## Homo sapiens Tubulin-specific chaperone A (TBCA) [O75347] (entries 1 to 291 of 1167)

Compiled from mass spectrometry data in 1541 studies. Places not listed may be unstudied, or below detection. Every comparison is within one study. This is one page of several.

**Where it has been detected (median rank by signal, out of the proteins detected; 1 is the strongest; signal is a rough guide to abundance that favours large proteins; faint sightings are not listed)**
- telencephalic organoids	rank 47 of 5900 (1 study)
- QBI-293 cells	rank 62 of 7000 (1 study)
- SU-DIPGXIII cells	rank 46 of 2600 (1 study)
- melanoma tumor	rank 61 of 2700 (1 study)
- double-positive cells	rank 97 of 5800 (1 study)
- hepatic progenitor cells	rank 75 of 3400 (1 study)
- SK-N-BE(2)-C cells	rank 89 of 4700 (1 study)
- iPSC-derived dopaminergic neurons	rank 130 of 8800 (1 study)
- neurons	rank 100 of 5800 (1 study)
- KCNR cells	rank 140 of 8700 (1 study)
- MFM223 and MDA-MB-231 cells	rank 130 of 6900 (1 study)
- B-ALL cells	rank 69 of 1800 (1 study)
- iPSC-derived midbrain dopaminergic neurons	rank 140 of 6800 (2 studies, 57 to 230)
- OMM2.5 cells	rank 100 of 3400 (1 study)
- MD55A3 cells	rank 160 of 7700 (1 study)
- HMEC-1 cells	rank 100 of 3300 (1 study)
- NLF cells	rank 110 of 3600 (1 study)
- PANC-1 and stellate cell co-culture	rank 93 of 2200 (1 study)
- SK-MEL-239 cells	rank 140 of 4700 (1 study)
- MAST109 cells	rank 190 of 8700 (1 study)
- Mast97 cells	rank 190 of 8700 (1 study)
- Merkel cell carcinoma xenograft tumor (Homo sapiens with Mus musculus)	rank 210 of 11000 (1 study)
- HEK293A cells	rank 140 of 4400 (1 study)
- stem cell-derived islets	rank 140 of 4700 (1 study)
- subplate	rank 62 of 830 (1 study)
- NBL-S cells	rank 140 of 3900 (1 study)
- striatum	rank 63 of 840 (1 study)
- hematopoietic stem cells	rank 130 of 3500 (1 study)
- BeWo b30 cells	rank 140 of 4000 (1 study)
- lymphoma cell lines	rank 210 of 9100 (1 study)
- Flp-In 293 cells	rank 200 of 7700 (1 study)
- patient-derived glioblastoma cells	rank 150 of 4100 (1 study)
- imBMEP-A cells	rank 150 of 3500 (1 study)
- HEK293 Flp-In cells	rank 240 of 8400 (1 study)
- induced hepatocytes	rank 210 of 5900 (1 study)
- pluripotent stem cells	rank 210 of 5600 (1 study)
- hepatocyte-like cells	rank 160 of 3300 (1 study)
- dorsal subventricular zone	rank 80 of 770 (1 study)
- LX-2 cells	rank 250 of 7300 (2 studies, 170 to 320)
- LNCaP AI cells	rank 240 of 6700 (1 study)
- medial ganglionic eminence	rank 80 of 760 (1 study)
- lateral ganglionic eminence	rank 81 of 770 (1 study)
- hESC-derived organoids	rank 250 of 7200 (1 study)
- HMy2.C1R cells	rank 260 of 7700 (1 study)
- skin-derived mast cells	rank 190 of 4100 (1 study)
- differentiated SH-SY5Y cells	rank 110 of 1300 (1 study)
- spinal cord	rank 88 of 820 (1 study)
- Ewing sarcoma cells	rank 260 of 7300 (1 study)
- NT2 cells	rank 240 of 6100 (2 studies, 150 to 340)
- U1 cells (Homo sapiens with Human immunodeficiency virus 1)	rank 250 of 6400 (1 study)
- Huh7 cells (Homo sapiens with Poliovirus)	rank 130 of 1800 (1 study)
- OPM-2 cells	rank 290 of 8100 (1 study)
- H9 embryonic stem cells	rank 230 of 4600 (1 study)
- microglia	rank 290 of 7200 (1 study)
- MDA-MB-415 cells	rank 220 of 4000 (1 study)
- VL-17A cells	rank 280 of 6100 (1 study)
- 22Rv1 cells	rank 260 of 5100 (9 studies, middle half 240 to 480)
- HEK293 cells	rank 280 of 5500 (52 studies, middle half 170 to 520)
- SK-MEL-2 cells	rank 310 of 6600 (1 study)
- LPS141 cells	rank 310 of 6600 (1 study)
- PANC-1 cells	rank 280 of 5300 (9 studies, middle half 190 to 320)
- pancreatic neuroendocrine neoplasm	rank 320 of 7000 (1 study)
- SK-N-BE(2) cells	rank 310 of 6600 (2 studies, 71 to 550)
- C3A cells	rank 220 of 3400 (1 study)
- glioblastoma primary cells	rank 220 of 3200 (1 study)
- cerebellar white matter	rank 120 of 890 (1 study)
- SeAx cells	rank 240 of 3500 (1 study)
- KMS-34 cells	rank 270 of 4700 (1 study)
- Jurkat cells	rank 280 of 5000 (20 studies, middle half 220 to 440)
- HBEC3-KT cells	rank 270 of 4600 (1 study)
- teratoma	rank 240 of 3400 (1 study)
- SK-N-SH cells (Homo sapiens with Severe acute respiratory syndrome coronavirus 2)	rank 280 of 4600 (1 study)
- WM239A cells	rank 350 of 7200 (1 study)
- HEL cells	rank 300 of 5500 (1 study)
- BEAS-2B cells	rank 210 of 2500 (3 studies, 140 to 620)
- iPSC-derived neural stem cells	rank 160 of 1500 (1 study)
- RPMI-8226 cells	rank 290 of 4900 (3 studies, 250 to 330)
- VCaP cells	rank 330 of 6300 (2 studies, 220 to 450)
- inner foreskin	rank 100 of 580 (1 study)
- leukemic stem/progenitor cells	rank 380 of 7800 (1 study)
- KARPAS-45 cells	rank 250 of 3400 (1 study)
- endothelial colony forming cells	rank 390 of 8300 (1 study)
- blastocyst	rank 330 of 5800 (1 study)
- Huh7 xenograft tumor (Homo sapiens with Mus musculus)	rank 290 of 4400 (1 study)
- skin organoid epidermis	rank 370 of 7100 (1 study)
- neural progenitor cells	rank 340 of 5700 (5 studies, 86 to 520)
- IMR-32 cells	rank 250 of 3200 (1 study)
- K562 cells	rank 350 of 6100 (21 studies, middle half 270 to 800)
- iPSC-derived podocytes	rank 260 of 3400 (1 study)
- lung endothelial cells	rank 420 of 8500 (1 study)
- BE(2)-C cells	rank 340 of 5400 (2 studies, 71 to 600)
- SH-SY5Y cells	rank 380 of 7100 (16 studies, middle half 240 to 520)
- mobilized peripheral blood CD34+ cells	rank 420 of 8300 (1 study)
- neural stem cell spheroids	rank 240 of 2600 (1 study)
- MOLT-4 cells	rank 340 of 5600 (2 studies, 260 to 420)
- A375R cells	rank 350 of 5600 (1 study)
- OVCAR-8 cells	rank 360 of 6000 (3 studies, 110 to 910)
- HCC1937 cells	rank 300 of 4100 (1 study)
- colon cancer cells	rank 360 of 6100 (1 study)
- U251 cells	rank 340 of 5400 (3 studies, 300 to 650)
- outer foreskin	rank 120 of 600 (1 study)
- GAMG cells	rank 390 of 7000 (2 studies, 320 to 460)
- iPSC-derived neural stem cells (Homo sapiens with Dengue virus)	rank 180 of 1500 (1 study)
- anterior lens capsule	rank 350 of 5500 (1 study)
- red blood cells	rank 130 of 760 (5 studies, 91 to 170)
- brain endothelial cells	rank 440 of 8500 (1 study)
- cholangiocytes	rank 410 of 7500 (1 study)
- SEM cells	rank 430 of 8100 (1 study)
- RMG-1 cells	rank 240 of 2500 (1 study)
- SiHa cells (Homo sapiens with Human papillomavirus type 16)	rank 300 of 3900 (1 study)
- BLM cells	rank 430 of 7700 (1 study)
- colon goblet cells	rank 400 of 6800 (1 study)
- kidney endothelial cells	rank 450 of 8500 (1 study)
- SUP-T1 cells	rank 260 of 2700 (2 studies, 160 to 350)
- P12-ICHIKAWA cells	rank 280 of 3300 (1 study)
- HUVEC-CS cells	rank 380 of 5900 (1 study)
- H460 cells	rank 350 of 4800 (2 studies, 240 to 450)
- 143B cells	rank 340 of 4500 (1 study)
- pancreatic cancer cells	rank 400 of 6300 (3 studies, 220 to 1200)
- induced neurons	rank 390 of 5900 (5 studies, 170 to 790)
- lentoid bodies	rank 480 of 8700 (1 study)
- 2-cell embryo	rank 400 of 6100 (1 study)
- TT cells	rank 460 of 8100 (1 study)
- HK-2 cells (Homo sapiens with Severe acute respiratory syndrome coronavirus 2)	rank 340 of 4300 (1 study)
- trophectoderm-like cells	rank 480 of 8600 (1 study)
- pancreatic stroma	rank 230 of 2000 (1 study)
- SNU-387 cells	rank 410 of 6300 (2 studies, 270 to 560)
- LUHMES cells	rank 360 of 4700 (2 studies, 340 to 380)
- liver endothelial cells	rank 480 of 8400 (1 study)
- AMO-1 cells	rank 330 of 3900 (2 studies, 190 to 480)
- iPSC-derived neural stem cells (Homo sapiens with Zika virus)	rank 200 of 1500 (1 study)
- MCF7 and T47D cells	rank 460 of 7400 (1 study)
- 293T cells (Homo sapiens with Severe acute respiratory syndrome coronavirus 2)	rank 460 of 7600 (1 study)
- NCI-H292 cells	rank 420 of 6000 (1 study)
- ALL-SIL cells	rank 310 of 3300 (1 study)
- OVCAR-3 cells	rank 460 of 7300 (3 studies, 160 to 2200)
- LP-1 cells	rank 490 of 8100 (1 study)
- UM-UC-3 cells	rank 390 of 5200 (1 study)
- PEER cells	rank 320 of 3400 (1 study)
- C1R cells	rank 260 of 2200 (1 study)
- HEK293T cells	rank 370 of 4700 (48 studies, middle half 200 to 600)
- A375 cells	rank 410 of 5600 (16 studies, middle half 320 to 610)
- cardiac endothelial cells	rank 500 of 8400 (1 study)
- reticulocytes	rank 190 of 1200 (1 study)
- CCRF-CEM cells	rank 330 of 3600 (1 study)
- HD-MB03 cells	rank 360 of 4300 (2 studies, 290 to 440)
- EBC-1 cells	rank 390 of 5000 (2 studies, 340 to 440)
- LGG275 astrocytoma cells	rank 410 of 5300 (1 study)
- 293T cells	rank 410 of 5400 (2 studies, 340 to 490)
- HSB-2 cells	rank 320 of 3300 (1 study)
- pancreatic ductal adenocarcinoma xenograft (Homo sapiens with Mus musculus)	rank 300 of 2800 (1 study)
- CFPAC-1 cells	rank 270 of 2200 (2 studies, 240 to 290)
- induced pluripotent stem cells	rank 470 of 7000 (20 studies, middle half 260 to 800)
- HT-29 cells	rank 480 of 7100 (6 studies, 320 to 1200)
- blood outgrowth endothelial cells	rank 520 of 8300 (1 study)
- Caco-2 cells	rank 390 of 4500 (7 studies, 200 to 560)
- iPSC-derived cardiomyocyte differentiation culture	rank 390 of 4400 (1 study)
- MelJuSo cells	rank 420 of 5000 (2 studies, 310 to 530)
- hTERT RPE-1 cells	rank 510 of 7100 (3 studies, 430 to 1900)
- 3D intestinal model	rank 200 of 1100 (1 study)
- Caki-2 cells	rank 350 of 3300 (1 study)
- iPSC-derived retinal pigment epithelium	rank 530 of 7600 (1 study)
- QH cells	rank 360 of 3500 (1 study)
- DKFZ-BT40 cells	rank 460 of 5600 (1 study)
- HPDE cells	rank 310 of 2500 (1 study)
- T-ALL cells	rank 420 of 4800 (2 studies, 150 to 690)
- Flp-In T-REx 293 cells	rank 560 of 8300 (1 study)
- RCC4 cells	rank 490 of 6300 (1 study)
- A431 cells	rank 480 of 6200 (4 studies, 120 to 880)
- gingival crevicular fluid	rank 180 of 880 (1 study)
- embryoid bodies	rank 520 of 7200 (1 study)
- Huh7 cells	rank 510 of 6900 (13 studies, middle half 360 to 1100)
- MEL202 R625G-DEG cells	rank 550 of 7900 (1 study)
- medulloblastoma	rank 550 of 7700 (2 studies, 510 to 580)
- Capan-2 cells	rank 310 of 2400 (3 studies, 300 to 640)
- pancreatic β-like cell spheroids	rank 300 of 2400 (1 study)
- THP-1 cells	rank 430 of 4600 (18 studies, middle half 300 to 720)
- cortical neurons	rank 290 of 2200 (1 study)
- thrombus	rank 300 of 2300 (1 study)
- MOLT-16 cells	rank 370 of 3400 (1 study)
- H441 cells	rank 560 of 7600 (3 studies, 560 to 1000)
- MIA PaCa-2 cells	rank 460 of 5100 (13 studies, middle half 340 to 550)
- BxPC-3 cells	rank 370 of 3300 (3 studies, 370 to 420)
- SUIT-2 cells	rank 310 of 2300 (2 studies, 270 to 340)
- T-REx-293 cells	rank 550 of 7100 (2 studies, 450 to 640)
- brainstem organoids	rank 360 of 3000 (1 study)
- neutrophils	rank 350 of 2900 (5 studies, 190 to 930)
- UT-7 cells	rank 500 of 5900 (1 study)
- medulloblastoma tumor	rank 600 of 8300 (1 study)
- SKOV3-IP1 cells	rank 520 of 6300 (1 study)
- GSC456 glioblastoma stem cells	rank 550 of 7000 (1 study)
- SK-MEL-147 cells	rank 590 of 8000 (1 study)
- DKFZ-BT66 cells	rank 500 of 5700 (1 study)
- chorionic villus	rank 170 of 680 (1 study)
- DLD-1 cells	rank 430 of 4200 (8 studies, middle half 380 to 500)
- WM-266-4 cells	rank 330 of 2500 (1 study)
- H226 cells	rank 370 of 3100 (1 study)
- KG-1a cells	rank 520 of 6000 (1 study)
- cancer cell lines	rank 560 of 6900 (2 studies, 310 to 810)
- ChiPS4 cells	rank 420 of 3900 (1 study)
- KM12SM cells	rank 550 of 6700 (1 study)
- H1792 cells	rank 360 of 2900 (1 study)
- MEG-01 cells	rank 580 of 7300 (2 studies, 120 to 1000)
- MM.1S cells	rank 510 of 5600 (8 studies, middle half 290 to 680)
- A2780 cells	rank 530 of 6100 (4 studies, 310 to 660)
- CHME3 cells	rank 420 of 3800 (1 study)
- OCI-AML5 cells	rank 520 of 5900 (1 study)
- differentiated neural progenitor cells	rank 520 of 5900 (1 study)
- OV81.2 cells	rank 590 of 7200 (1 study)
- SW48 cells	rank 400 of 3400 (1 study)
- H1688 cells	rank 320 of 2200 (1 study)
- blood platelets	rank 350 of 2600 (4 studies, 230 to 1700)
- SKM-1 cells	rank 540 of 6000 (1 study)
- RD cells	rank 610 of 7700 (2 studies, 550 to 670)
- HPB-ALL cells	rank 400 of 3200 (1 study)
- pancreatic cancer cell lines	rank 420 of 3500 (1 study)
- pericytes (Homo sapiens with Severe acute respiratory syndrome coronavirus 2)	rank 570 of 6500 (1 study)
- PL-21 cells	rank 540 of 5700 (1 study)
- RS4;11 cells	rank 540 of 5800 (1 study)
- HCT-15 cells	rank 550 of 5900 (2 studies, 74 to 1000)
- SW1463 cells	rank 660 of 8600 (1 study)
- PNT1A cells	rank 520 of 5300 (1 study)
- HCT116 cells	rank 520 of 5100 (34 studies, middle half 370 to 880)
- ECRF24 cells	rank 420 of 3300 (1 study)
- AGS cells	rank 520 of 5300 (3 studies, 490 to 580)
- A549 cells	rank 570 of 6200 (28 studies, middle half 460 to 730)
- A549-ACE2 cells	rank 550 of 5700 (3 studies, 540 to 1600)
- PL45 cells	rank 360 of 2500 (1 study)
- MKN cells	rank 340 of 2200 (1 study)
- CD34+ hematopoietic stem/progenitor cells	rank 610 of 7000 (1 study)
- glioblastoma	rank 440 of 3600 (7 studies, 290 to 3000)
- Ramos cells	rank 490 of 4500 (5 studies, 180 to 650)
- aortic endothelial cells	rank 570 of 6100 (2 studies, 420 to 720)
- A549 cells (Homo sapiens with Severe acute respiratory syndrome coronavirus 2)	rank 470 of 4100 (4 studies, 350 to 710)
- HAP1 cells	rank 620 of 7000 (12 studies, middle half 280 to 1600)
- Huh7 cells (Homo sapiens with Zika virus)	rank 310 of 1800 (1 study)
- monocytes	rank 400 of 3000 (3 studies, 210 to 1400)
- MCF7 cells	rank 490 of 4400 (34 studies, middle half 310 to 690)
- A1847 cells	rank 490 of 4400 (1 study)
- gingival crevicular fluid (Homo sapiens with microbial community)	rank 370 of 2500 (1 study)
- RPTEC/TERT1 cells	rank 430 of 3300 (2 studies, 420 to 440)
- tumor interstitial fluid	rank 280 of 1400 (2 studies, 260 to 290)
- AC16 cells (Homo sapiens with Severe acute respiratory syndrome coronavirus 2)	rank 500 of 4400 (1 study)
- THP-1 cells (Homo sapiens with Mycobacterium marinum)	rank 420 of 3100 (1 study)
- LOUCY cells	rank 460 of 3600 (1 study)
- LN-18 cells	rank 360 of 2300 (1 study)
- HEK293T cells (Homo sapiens with Severe acute respiratory syndrome coronavirus 2)	rank 560 of 5200 (1 study)
- neural stem cells	rank 700 of 8400 (2 studies, 410 to 1000)
- coronary artery smooth muscle cells	rank 460 of 3600 (2 studies, 350 to 570)
- SUM159PT cells	rank 570 of 5600 (6 studies, 170 to 2400)
- THP-1 cells (Homo sapiens with Semliki Forest virus)	rank 540 of 4900 (1 study)
- dental pulp stem cells	rank 510 of 4400 (1 study)
- HUVEC	rank 610 of 6300 (6 studies, 460 to 2800)
- NALM-6 cells	rank 700 of 8100 (1 study)
- H1299 cells	rank 660 of 7300 (3 studies, 380 to 1200)
- THP-1 macrophages	rank 490 of 4000 (10 studies, middle half 330 to 790)
- SW620 cells	rank 550 of 5000 (6 studies, 260 to 1100)
- pancreatic stellate cells	rank 400 of 2600 (2 studies, 140 to 660)
- bronchoalveolar lavage fluid	rank 290 of 1400 (4 studies, 200 to 370)
- 3D intestinal model (Homo sapiens with Entamoeba histolytica)	rank 270 of 1200 (1 study)
- ACHN cells	rank 460 of 3400 (1 study)
- gingival fibroblasts (Homo sapiens with Human alphaherpesvirus 1)	rank 560 of 5200 (1 study)
- Expi293F cells	rank 460 of 3400 (1 study)
- myoblasts	rank 410 of 2700 (2 studies, 300 to 520)
- PLB-985 cells	rank 610 of 5900 (1 study)
- prefrontal cortex	rank 560 of 5100 (2 studies, 180 to 950)
- iPSC-derived midbrain progenitor cells	rank 650 of 6700 (1 study)
- MDA-MB-231 cells	rank 510 of 4200 (39 studies, middle half 300 to 720)
- T2 cells	rank 540 of 4700 (1 study)
- H4 neuroglioma cells	rank 470 of 3500 (1 study)
- H1975 cells	rank 440 of 3000 (1 study)
- A549-ACE2 cells (Homo sapiens with Severe acute respiratory syndrome coronavirus 2)	rank 600 of 5700 (3 studies, 520 to 1200)
- pericytes (Homo sapiens with Human immunodeficiency virus 1 with Severe acute respiratory syndrome coronavirus 2)	rank 650 of 6500 (1 study)
- colon organoids	rank 460 of 3300 (3 studies, 340 to 1100)
- PeTa cells	rank 490 of 3700 (1 study)
- SK-HEP-1 cells	rank 480 of 3600 (1 study)
- SW480 cells	rank 650 of 6500 (9 studies, middle half 570 to 670)
- U-937 cells	rank 590 of 5400 (6 studies, 170 to 680)
- A549-ACE2 cells (Homo sapiens with Severe acute respiratory syndrome-related coronavirus)	rank 610 of 5700 (1 study)
- cerebral organoids	rank 590 of 5400 (9 studies, middle half 330 to 970)
- UMRC-2 cells	rank 400 of 2400 (1 study)
- SK-N-BE(2) cells (Homo sapiens with Human alphaherpesvirus 3)	rank 600 of 5600 (1 study)
- WPMY-1 cells	rank 450 of 3100 (1 study)
- medulla oblongata	rank 440 of 2900 (1 study)
- thymus	rank 450 of 3100 (1 study)
- EGI-1 cells	rank 620 of 5800 (1 study)
- astrocytes	rank 520 of 4000 (3 studies, 380 to 2300)
- cortical organoids	rank 570 of 4800 (5 studies, 300 to 1300)
- A431/CCKBR cells	rank 490 of 3500 (1 study)
- SIG-M5 cells	rank 630 of 5800 (1 study)
- HEL92.1.7 cells	rank 630 of 5800 (1 study)